**rpiA Ribose-5-phosphate isomerase A in Staphylococcus aureus**

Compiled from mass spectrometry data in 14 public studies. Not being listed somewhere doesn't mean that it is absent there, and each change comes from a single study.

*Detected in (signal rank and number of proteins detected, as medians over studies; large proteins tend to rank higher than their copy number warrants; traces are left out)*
- cultured cells: rank 650 of 1500 (13 studies, middle half 590 to 720)

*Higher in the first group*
- A549 cell infection environment vs TSB medium, in ciprofloxacin-resistant Staphylococcus aureus (strain NCTC 8325 background): 1.7-fold (n=3)
- A549 cell infection environment vs TSB medium, in ciprofloxacin-sensitive Staphylococcus aureus (strain NCTC 8325 background): 2.1-fold (n=3)
- monensin-resistant mutant 2 vs susceptible parent strain, in Staphylococcus aureus USA300 JE2 strains grown in Mueller-Hinton broth: 1.4-fold (n=2)
- monensin-resistant mutant 3 vs susceptible parent strain, in Staphylococcus aureus USA300 JE2 strains grown in Mueller-Hinton broth: 1.3-fold (n=2)
- 3.13 µM I16 vs DMSO, stationary phase, in Staphylococcus aureus NCTC 8325 cultures in stationary growth phase: 1.6-fold (n=3)
- growth in milk vs growth on BHI, in Staphylococcus aureus JE2 (MRSA) cultures grown on agar: 1.6-fold (n=5)

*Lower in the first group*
- pooled human serum (2 h) vs RPMI 1640 medium (2 h), in Staphylococcus aureus strain BPH2819 cultured cells: 1.6-fold (n=6)
- 6 µM L15 (5 h) vs DMSO, in Staphylococcus aureus USA300 Lac (JE2) cells: 2.1-fold (n=4)
- cefazolin (16 µg/mL) vs untreated, in Staphylococcus aureus USA300 JE2 cultures in BHI broth: 1.7-fold (n=3)